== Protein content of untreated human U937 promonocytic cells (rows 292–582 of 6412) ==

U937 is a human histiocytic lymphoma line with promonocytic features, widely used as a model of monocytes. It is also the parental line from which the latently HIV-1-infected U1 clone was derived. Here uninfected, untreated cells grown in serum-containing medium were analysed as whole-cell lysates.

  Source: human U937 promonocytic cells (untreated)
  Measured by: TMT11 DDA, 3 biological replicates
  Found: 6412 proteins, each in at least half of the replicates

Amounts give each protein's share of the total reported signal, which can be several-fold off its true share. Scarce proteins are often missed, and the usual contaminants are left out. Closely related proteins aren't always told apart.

rank	gene	abundance (%)
292	TOMM70	0.074
293	SAE1	0.074
294	RPS6	0.074
295	COPB2	0.074
296	EIF4A3	0.074
297	RPS13	0.074
298	COPB1	0.074
299	SSRP1	0.074
300	ACO2	0.073
301	TUBB	0.073
302	PGM1	0.073
303	SPTAN1	0.072
304	FH	0.072
305	VCL	0.072
306	EIF4A1	0.072
307	ANXA1	0.072
308	IDH2	0.072
309	RARS1	0.071
310	NUP93	0.071
311	UPF1	0.071
312	DARS1	0.071
313	DLD	0.071
314	PSMA3	0.071
315	PDS5A	0.071
316	CAPZB	0.07
317	PHB2	0.07
318	HSD17B4	0.07
319	ARCN1	0.07
320	CAPRIN1	0.07
321	HNRNPR	0.07
322	QARS1	0.07
323	VDAC2	0.07
324	EEA1	0.07
325	ATP5IF1	0.07
326	RAB11B	0.069
327	FABP5	0.069
328	DNAJC8	0.069
329	GMPS	0.069
330	PSMD1	0.069
331	PRMT1	0.069
332	CALM3	0.068
333	TOP2A	0.068
334	NAA15	0.068
335	RPS17	0.068
336	EIF2S3	0.067
337	CAPG	0.067
338	PTGES3	0.067
339	RTCB	0.067
340	FKBP5	0.067
341	PSMA6	0.067
342	ATIC	0.066
343	NSF	0.066
344	MYL6	0.066
345	TCERG1	0.066
346	NHERF1	0.066
347	UGP2	0.066
348	YWHAQ	0.066
349	PSMD13	0.065
350	HK2	0.065
351	RPS18	0.065
352	MAP4	0.065
353	ARPC1B	0.065
354	PPP2R1A	0.064
355	MTREX	0.064
356	EIF3I	0.064
357	HSPA1B	0.064
358	TFRC	0.064
359	NARS1	0.064
360	SERPINB1	0.064
361	SUB1	0.063
362	RALY	0.063
363	HNRNPAB	0.063
364	RPL17	0.063
365	HNRNPDL	0.063
366	SNRNP70	0.062
367	ARPC2	0.062
368	MSH6	0.062
369	GSTP1	0.062
370	DDX17	0.062
371	RPL35A	0.062
372	EEF1D	0.062
373	SART3	0.061
374	PPM1G	0.061
375	DPYSL2	0.061
376	SMARCA5	0.061
377	H1-5	0.061
378	ETFA	0.061
379	PNP	0.061
380	HCLS1	0.061
381	GLUD1	0.06
382	FERMT3	0.06
383	ITGB2	0.06
384	CHCHD3	0.059
385	KTN1	0.059
386	COX5A	0.059
387	ATP1A1	0.058
388	RAB7A	0.058
389	PDIA6	0.058
390	GSTO1	0.058
391	TCOF1	0.058
392	GRB2	0.058
393	BCAP31	0.058
394	NCAPD2	0.058
395	VAV1	0.058
396	ACTR3	0.058
397	PSMC1	0.057
398	PRPF6	0.057
399	RPL29	0.057
400	ACO1	0.057
401	PPP5C	0.057
402	RPL10	0.057
403	RPL18A	0.057
404	LETM1	0.057
405	CCAR2	0.057
406	PSME1	0.057
407	PSMA1	0.057
408	CSK	0.057
409	PREP	0.057
410	RPS15A	0.057
411	RBMX	0.057
412	ECH1	0.057
413	ANP32A	0.057
414	PSMA4	0.057
415	ACSL4	0.057
416	MTHFD1L	0.057
417	BCLAF1	0.056
418	EIF3L	0.056
419	YBX1	0.056
420	PRPF40A	0.056
421	THOP1	0.056
422	MSH2	0.056
423	COMT	0.056
424	HMGN2	0.056
425	SMCHD1	0.056
426	TMSB4X	0.056
427	ELAVL1	0.055
428	PLIN3	0.055
429	COTL1	0.055
430	HADH	0.055
431	RANGAP1	0.055
432	PSMC3	0.055
433	UBA2	0.055
434	PSMA7	0.055
435	PFAS	0.055
436	KHDRBS1	0.055
437	RSL1D1	0.055
438	RUVBL1	0.054
439	MARS1	0.054
440	MAGOH	0.054
441	RPL19	0.054
442	ATP6V1A	0.054
443	TPM3	0.054
444	EIF3D	0.054
445	ACIN1	0.054
446	CUL1	0.054
447	PSIP1	0.054
448	OLA1	0.054
449	PUF60	0.054
450	AHSA1	0.053
451	RANBP2	0.053
452	EIF4H	0.053
453	SORD	0.053
454	PSMC2	0.053
455	ACTN1	0.053
456	ESYT1	0.053
457	DNM2	0.053
458	HNRNPUL1	0.053
459	TAGLN2	0.052
460	ACOT7	0.052
461	MYBBP1A	0.052
462	TIMM44	0.052
463	RPL14	0.052
464	SARNP	0.052
465	LTA4H	0.051
466	ADAR	0.051
467	DDX39B	0.051
468	UBE2N	0.051
469	FKBP3	0.051
470	GTF2I	0.051
471	RB1	0.051
472	ATP5PO	0.051
473	RNH1	0.051
474	RBM14	0.05
475	RPL37A	0.05
476	SDHA	0.05
477	SUCLA2	0.05
478	POLD1	0.05
479	VAPA	0.05
480	LRPAP1	0.049
481	SRP68	0.049
482	SF3A3	0.049
483	PSMC6	0.049
484	YWHAG	0.049
485	ELMO1	0.049
486	ETFB	0.049
487	DNAJA1	0.048
488	AKR1A1	0.048
489	RPS25	0.048
490	MDN1	0.048
491	PRDX2	0.048
492	PCBP1	0.048
493	BZW2	0.048
494	U2AF2	0.048
495	S100A6	0.048
496	SET	0.048
497	ACTR2	0.048
498	APBB1IP	0.048
499	LYAR	0.048
500	APEH	0.048
501	DOCK2	0.048
502	SLC7A5	0.047
503	LASP1	0.047
504	G6PD	0.047
505	DCTN1	0.047
506	UBR4	0.047
507	LIG1	0.047
508	RPSA	0.047
509	HSPB1	0.047
510	MAPRE1	0.047
511	AIMP1	0.047
512	APEX1	0.047
513	TUBA4A	0.047
514	TOP2B	0.047
515	S100A4	0.047
516	ATP5PD	0.046
517	ARHGAP45	0.046
518	EIF4G2	0.046
519	KPNA2	0.046
520	RPL24	0.046
521	VPS35	0.046
522	PNN	0.046
523	PDHA1	0.046
524	HCFC1	0.046
525	ERH	0.046
526	TPX2	0.046
527	UNC45A	0.046
528	PCMT1	0.046
529	TRA2B	0.046
530	CLTA	0.045
531	NUDT21	0.045
532	USP14	0.045
533	EIF3H	0.045
534	EIF3E	0.045
535	CHD4	0.045
536	PSMC4	0.045
537	YWHAH	0.045
538	DKC1	0.045
539	FBL	0.045
540	NSUN2	0.045
541	RAB10	0.044
542	FUBP1	0.044
543	SEPTIN7	0.044
544	CORO1C	0.044
545	SACM1L	0.044
546	MACROH2A1	0.044
547	ATP2A2	0.044
548	NUP210	0.044
549	RTRAF	0.044
550	HARS1	0.044
551	MYL12B	0.044
552	TXNDC5	0.043
553	SQOR	0.043
554	SRP72	0.043
555	UBTF	0.043
556	ARHGEF2	0.043
557	EIF2A	0.043
558	ERP29	0.043
559	RBM25	0.043
560	RPS23	0.043
561	NSFL1C	0.043
562	RPL37	0.043
563	PSMA2	0.042
564	SCP2	0.042
565	RPL27A	0.042
566	ABCF1	0.042
567	BZW1	0.042
568	MANF	0.042
569	HDGF	0.042
570	ATXN10	0.042
571	MTA2	0.042
572	NAP1L1	0.042
573	HINT1	0.042
574	TXN	0.042
575	IQGAP2	0.041
576	WARS1	0.041
577	PHB1	0.041
578	ADH5	0.041
579	EIF5	0.041
580	UBAP2L	0.041
581	PAK2	0.041
582	ANP32B	0.041